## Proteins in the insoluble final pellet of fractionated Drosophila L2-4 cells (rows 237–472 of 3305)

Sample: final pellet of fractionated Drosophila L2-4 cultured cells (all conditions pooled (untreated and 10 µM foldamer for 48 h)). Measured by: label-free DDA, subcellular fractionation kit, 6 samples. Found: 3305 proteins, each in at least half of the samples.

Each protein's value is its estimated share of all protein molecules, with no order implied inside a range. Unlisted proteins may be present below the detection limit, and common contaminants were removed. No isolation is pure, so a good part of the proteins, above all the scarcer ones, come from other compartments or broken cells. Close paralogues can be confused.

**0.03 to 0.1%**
14-3-3 protein zeta (14-3-3zeta) [P29310]; A kinase anchor protein 200, isoform D (Akap200) [Q86BM5]; Aldehyde dehydrogenase (Aldh-III) [A1Z6Z3]; Spectrin alpha chain (alpha-Spec) [P13395]; Aluminum tubes, isoform G (alt) [Q960Y8]; LD47970p (anon-WO0172774.58) [Q9VTZ7]; Annexin B10 (AnxB10) [P22465]; Actin-related protein 2/3 complex subunit 4 (Arpc4) [Q9VMH2]; RNA polymerase II-associated factor 1 homolog (atms) [Q9VN55]; Sodium/potassium-transporting ATPase subunit alpha (Atpalpha) [P13607]; FI06482p (BcDNA:RE18604) [A1ZB80]; MIP21654p (BcDNA:RH42907) [Q8IQB7]; Bicoid stability factor (bsf) [Q9VJ86]; Protein disulfide-isomerase A6 homolog (CaBP1) [Q9V438]; Calreticulin (Calr) [P29413]; Caprin homolog (Capr) [Q9I7D3]; Probable protein phosphatase CG10417 (CG10417) [Q7K4Q5]; RRP15-like protein (CG3817) [Q9VFE6]; Ribosome biogenesis protein BOP1 homolog (CG5033) [Q7K0Y1]; Ciz1 zinc finger protein, isoform A (Ciz1) [Q9VT61]; Cytochrome c oxidase subunit 7A, mitochondrial (COX7A) [Q9VHS2].
Cleavage and polyadenylation specificity factor subunit 6 (Cpsf6) [Q9VSH4]; Probable citrate synthase, mitochondrial (Cs1) [Q9W401]; Peptidyl-prolyl cis-trans isomerase (Cyp1) [P25007]; Cytochrome b5 (Cyt-b5) [Q9V4N3]; Dihydrolipoamide acetyltransferase component of pyruvate dehydrogenase complex (Dbct) [Q9VXY3]; Protein RER1 (Dmel\CG11857) [Q9VBU6]; U3 small nucleolar ribonucleoprotein protein MPP10 (Dmel\CG13097) [Q9VLK1]; IP13321p (Dmel\CG15784) [Q9W4C1]; ATP-binding cassette sub-family F member 1 (Dmel\CG1703) [Q9VYW4]; NADP-retinol dehydrogenase (Dmel\CG2064) [A1Z729]; AT03632p (Dmel\CG6310) [Q8T4C9]; CG9135 protein (Dmel\CG9135) [Q9VMI5]; FACT complex subunit spt16 (dre4) [Q8IRG6]; Putative rRNA methyltransferase (dSpb1) [Q9VXK5]; Eukaryotic translation initiation factor 5A (eEF5) [Q9GU68]; Eukaryotic initiation factor 4B (eIF-4B) [Q7PLL3]; Eukaryotic translation initiation factor 2 subunit 2 (eIF2beta) [P41375]; Eukaryotic translation initiation factor 3 subunit A (eIF3a) [Q9VN25]; Eukaryotic translation initiation factor 3 subunit B (eIF3b) [Q0E940]; Eukaryotic translation initiation factor 3 subunit D-1 (eIF3d1) [Q9VCK0]; Eukaryotic translation initiation factor 3 subunit E (eIF3e) [O77410].
Eukaryotic translation initiation factor 3 subunit I (eIF3i) [O02195]; Eukaryotic translation initiation factor 3 subunit K (eIF3k) [Q9W2D9]; Eukaryotic translation initiation factor 3 subunit L (eIF3l) [Q9VTU4]; Eukaryotic translation initiation factor 3 subunit M (eIF3m) [Q7JVI3]; Eukaryotic initiation factor 4A (eIF4A) [Q02748]; Eukaryotic translation initiation factor 4G1, isoform B (eIF4G) [A8DZ29]; Eukaryotic translation initiation factor 5B (eIF5B) [Q9VZP5]; Flotillin 2, isoform F (Flo2) [A4V4F2]; Non-specific serine/threonine protein kinase (fray) [Q7KSD3]; Heat shock protein 83 (Gp93) [Q9VAY2]; Uncharacterized protein, isoform B (hnRNP) [A1ZBB4]; Heterogeneous nuclear ribonucleoprotein 27C (Hrb27C) [P48809]; Zinc finger protein indra (indra) [Q8IRH5]; Lethal (2) 09851, isoform A (l(2)09851) [Q8SYL1]; Transcription termination factor 2 (lds) [P34739]; LD02709p (Map60) [Q7K180]; FI02892p (Marc) [A1Z803]; Moesin/ezrin/radixin homolog 1 (Moe) [M9PHG2]; D-Importin 7/RanBP7 (msk) [Q9VSD6]; Enoyl-CoA hydratase (Mtpalpha) [Q8IPE8]; acetyl-CoA C-acyltransferase (Mtpbeta) [Q9W1H8].
Single-stranded DNA-binding protein, mitochondrial (mtSSB) [P54622]; NADH dehydrogenase [ubiquinone] 1 beta subcomplex subunit 9 (ND-B22) [Q9VJZ4]; RNA-binding protein spenito (nito) [Q7KMJ6]; Ribosome production factor 2 homolog (Non3) [Q9VEB3]; FI23714p1 (Nrd1) [Q9VYT3]; GH11935p (Ostgamma) [Q8SY53]; Importin subunit alpha (Pen) [P52295]; Zinc finger protein on ecdysone puffs (Pep) [P41073]; RuvB-like helicase 1 (pont) [Q9VH07]; 6-pyruvoyl tetrahydrobiopterin synthase (pr) [P48611]; Peroxiredoxin 2 (Prx2) [Q9V3P0]; ATP-dependent RNA helicase DDX47 (pths) [Q9VIF6]; Pyruvate kinase (Pyk) [O62619]; FI01544p (Rab1) [O18332]; GH11193p (Rab18) [Q9W4A0]; Ras-related protein Rab7 (Rab7) [O76742]; Small ribosomal subunit protein RACK1 (Rack1) [O18640]; Ran GTPase-activating protein (RanGAP) [Q9VIW3]; Ras-related protein Rap1 (Rap1) [P08645]; Ras-like protein 1 (Ras85D) [P08646]; Eukaryotic translation initiation factor 4H1, isoform C (Rbp2) [Q7KUX7].
LD23870p (RnpS1) [Q9VHC0]; IP16805p (RpL7-like) [Q9VKC1]; Small ribosomal subunit protein uS7A (RpS5a/RpS5b) [Q24186]; Pleckstrin homology domain-containing family F member 1 homolog (rush) [O76902]; small monomeric GTPase (Sar1) [Q9VD29]; DSec61alpha (Sec61alpha) [Q8STG9]; RE14391p (Sec63) [Q9VS57]; Protein SET (Set) [P53997]; Charged multivesicular body protein 4 (shrb) [Q8T0Q4]; DnaJ homolog shv (shv) [Q9VPQ2]; Signal peptidase complex subunit 3 (Spase22-23) [Q9VCA9]; RH59310p (spidey) [Q9W3N1]; SD07518p (Spp) [Q9VPQ7]; Transcription elongation factor SPT5 (Spt5) [Q9V460]; Signal recognition particle receptor subunit alpha homolog (SrpRalpha) [Q9U5L1]; Signal recognition particle receptor subunit beta (SrpRbeta) [Q9VSN9]; Synaptobrevin (Syb) [P18489]; Chaperonin containing TCP1 subunit 6 (Tcp-1zeta) [Q9VXQ5]; AT01533p (Tmem214) [Q9VKM7]; Mitochondrial import receptor subunit TOM40 homolog 1 (Tom40) [Q9U4L6]; LD31235p (TORIP) [Q9VW40].
Translocation protein SEC62 (Trp1) [X2J9A4]; Tetraspanin (Tsp42Ee) [Q7KJ73]; GH02075p (Tspo) [Q9VPR1]; Splicing factor U2AF 50 kDa subunit (U2af50) [Q24562]; Uracil-DNA degrading factor, isoform B (Ude) [Q7KS11]; GEO11443p1 (UQCR-6.4) [Q500Y7]; Complex III subunit 8 (UQCR-Q) [Q9VVH5]; V-type proton ATPase subunit E (Vha26) [P54611]; LD22804p (ZnT63C) [Q7K3K5].

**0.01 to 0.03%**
Acyl-CoA synthetase long-chain, isoform A (Acsl) [Q8T3L1]; AFG3 like matrix AAA peptidase subunit 2, isoform A (Afg3l2) [Q8T4G5]; Aldehyde dehydrogenase (Aldh) [Q9VLC5]; Dihydrolipoyllysine-residue succinyltransferase component of 2-oxoglutarate dehydrogenase complex, mitochondrial (alpha-KGDHC) [Q9VGQ1]; Amun, isoform A (Amun) [Q9VYV4]; ADP-ribosylation factor 6 (Arf6) [P40946]; ATP synthase subunit d, mitochondrial (ATPsynD) [Q24251]; Uncharacterized protein, isoform A (BEST:CK00496) [Q9VRP2]; LEM domain-containing protein Bocksbeutel (bocks) [Q709R6]; Basigin, isoform A (Bsg) [Q8IPG9]; Calmodulin (Cam) [P62152]; CCT-theta (CCT8) [Q7K3J0]; Ribosome biogenesis protein BRX1 homolog (CG11583) [Q9VZE6]; Translation machinery-associated protein 7 homolog (CG13364) [Q9XZS3]; RNA helicase (cg5800) [Q9VX34]; CHOp24, isoform A (CHOp24) [Q9W4K0]; Casein kinase II subunit beta (CkIIbeta) [P08182].
Protein 4.1 homolog (cora) [Q9V8R9]; Cytochrome c oxidase subunit 5A, mitochondrial (COX5A) [Q94514]; Cytochrome c oxidase subunit 5B, isoform A (COX5B) [Q9VMB9]; Cleavage and polyadenylation specificity factor subunit 5 (Cpsf5) [Q9VSY2]; Cytochrome c-2 (Cyt-c-p) [P84029]; GH05836p (Dmel\CG10139) [Q7K5M2]; CG12909 protein (Dmel\CG12909) [Q7K0D3]; Peptidylprolyl isomerase (Dmel\CG14715) [Q9VGK3]; IP09724p (Dmel\CG15877) [Q9W019]; Cytochrome b5 (Dmel\CG3566) [Q8SY77]; Enoyl-CoA delta isomerase 1, mitochondrial (Dmel\CG4598) [Q9VL68]; ATP-binding cassette sub-family F member 2 (Dmel\CG9281) [Q9VXR5]; Dodeca-satellite-binding protein 1, isoform A (Dp1) [Q7KN75]; DNA replication-related element factor, isoform A (Dref) [Q94883]; Microtubule-associated protein RP/EB family member 1 (Eb1) [Q9XZ57]; Elongation factor Tu (EfTuM) [A1Z9E3]; EG:8D8.4 protein (EG:8D8.4) [O46307].
Eukaryotic translation initiation factor eIF1 (eIF1) [Q9VZS3]; Eukaryotic translation initiation factor 4E1 (eIF4E1) [P48598]; Eukaryotic translation initiation factor 6 (eIF6) [P56538]; Electron transfer flavoprotein subunit beta (ETFB) [Q0KHZ6]; Failed axon connections (fax) [Q95RI5]; FI21813p1 (FBpp0074674) [Q9VW70]; Fimbrin (Fim) [O61604]; Flotillin-1 (Flo1) [O61491]; RE45833p (Fundc1) [Q9VL16]; UDP-glucose 4-epimerase (Gale) [Q9W0P5]; Glyceraldehyde-3-phosphate dehydrogenase 2 (Gapdh2) [P07487]; Guanine nucleotide-binding protein subunit beta-1 (Gbeta13F) [P26308]; Short/branched chain specific acyl-CoA dehydrogenase, mitochondrial (GH07925p) [Q9VVU1]; Glutathione S transferase T1 (GstT1) [Q7K0B6]; Histone deacetylase HDAC1 (HDAC1) [Q94517]; Adipocyte plasma membrane-associated protein Hemomucin (Hmu) [Q9VB46]; NHP2-like protein 1 homolog (hoip) [Q9U3Z7].
Isocitrate dehydrogenase (Idh) [Q7KUB0]; Probable isocitrate dehydrogenase [NAD] subunit alpha, mitochondrial (Idh3a) [Q9VWH4]; Transcription factor Jra (Jra) [P18289]; Importin subunit alpha (Kap-alpha3) [Q9V455]; Klaroid protein (koi) [A0A0B4KEE4]; La-related protein 1 (larp) [Q9VAW5]; Mitochondrial import receptor subunit TOM22 homolog (mge) [Q9VZL1]; Chromodomain-helicase-DNA-binding protein Mi-2 homolog (Mi-2) [O97159]; MICOS complex subunit Mic60 (Mitofilin) [P91928]; Small ribosomal subunit protein mS33 (mRpS33) [Q9VEV5]; Oxoglutarate dehydrogenase (succinyl-transferring) (Nc73EF) [Q8IQQ0]; NADH dehydrogenase [ubiquinone] iron-sulfur protein 4, mitochondrial (ND-18) [Q9VWI0]; NADH dehydrogenase (ubiquinone) 23 kDa subunit (ND-23) [Q9VF27]; Complex I-B12 (ND-B12) [Q9W2E8]; NADH dehydrogenase [ubiquinone] 1 beta subcomplex subunit 10 (ND-PDSW) [Q9VQR2]; Complex I-SGDH (ND-SGDH) [Q9VTU2]; Cytokine-like nuclear factor N-PAC (Ndf) [Q8T079].
Nurim homolog (nrm) [Q9VEG9]; Sodium/potassium-transporting ATPase subunit beta-1 (nrv1) [Q24046]; Nuclear migration protein nudC (nudC) [Q9VVA6]; BcDNA.GH11023 (Nulp1) [Q9Y109]; E3 SUMO-protein ligase RanBP2 (Nup358) [A0A0B4K7J2]; Nuclear pore complex protein Nup50 (Nup50) [Q7K0D8]; Inorganic pyrophosphatase (Nurf-38) [O77460]; CG6459 protein (P32) [Q7JXC4]; Non-specific serine/threonine protein kinase (Pak3) [Q9VEV1]; Kinesin-like protein (pav) [Q9VZF5]; Programmed cell death protein 4 (Pdcd4) [Q9VY91]; Pyruvate dehydrogenase E1 component subunit beta, mitochondrial (Pdhb) [Q7K5K3]; Protein penguin (peng) [O61345]; Serine/threonine-protein phosphatase alpha-2 isoform (Pp1-87B) [P12982]; Pre-mRNA-processing factor 19 (Prp19) [Q7KLW9]; Tyrosine-protein phosphatase non-receptor type 61F (Ptp61F) [Q9W0G1]; Ras-related protein Rac1 (Rac1) [P40792].
Protein Rae1 (Rae1) [Q9W2E7]; LD37257p (RAF2) [Q9VV52]; small monomeric GTPase (Rala) [Q962I2]; Protein MAK16 homolog (Rbm13) [Q9W3B2]; Cytochrome b-c1 complex subunit Rieske, mitochondrial (RFeSP) [Q9VQ29]; Ras-like GTP-binding protein Rho1 (Rho1) [P48148]; Rab11 interacting protein, isoform D (Rip11) [X2JL40]; Probable ribosome biogenesis protein RLP24 (RpL24-like) [Q9VGN9]; Ribosome assembly factor mrt4 (RpLP0-like) [Q7K1Q7]; Small ribosomal subunit protein eS19B (RpS19b) [Q7KS38]; Small ribosomal subunit protein uS10 (RpS20) [P55828]; rRNA biogenesis protein RRP5 (Rrp5) [Q9VC94]; Citrate transport protein (sea) [Q7KSQ0]; EG:34F3.8 protein (Sec22) [O77434]; Succinate--CoA ligase (skap) [A0A0B4JCW4]; Probable small nuclear ribonucleoprotein Sm D1 (SmD1) [Q9VU02]; Probable small nuclear ribonucleoprotein Sm D2 (SmD2) [Q9VI10].
Small nuclear ribonucleoprotein Sm D3 (SmD3) [O44437]; Probable small nuclear ribonucleoprotein E (SmE) [Q9VLV5]; Probable small nuclear ribonucleoprotein G (SNRPG) [Q9VXE0]; Signal recognition particle 54 kDa protein (Srp54k) [Q9V3D9]; Protein sex-lethal (ssx) [Q8IH14]; CAAX prenyl protease (ste24a) [Q7K172]; IP15825p (Stoml2) [Q9W1F7]; Protein stunted (sun) [Q9VXN2]; LD40493p (TFAM) [Q9VDL2]; SD19278p (Tim23) [Q8MRW1]; Thioredoxin-2 (Trx2) [Q9V429]; Staphylococcal nuclease domain-containing protein 1 (Tudor-SN) [Q9W0S7]; Rac GTPase-activating protein 1 (tum) [A1Z9I5]; Ubiquitin-conjugating enzyme E2 H (UbcE2H) [Q7JW03]; RutC family protein UK114 (UK114) [Q9V3W0]; V-type proton ATPase subunit B (Vha55) [P31409]; V-type proton ATPase catalytic subunit A isoform 2 (Vha68-2) [Q27331].
LD07162p (vig) [Q9V426]; Vesicle-fusing ATPase (Vps4) [Q9Y162]; Peptidylprolyl isomerase (zda) [Q7K3D4].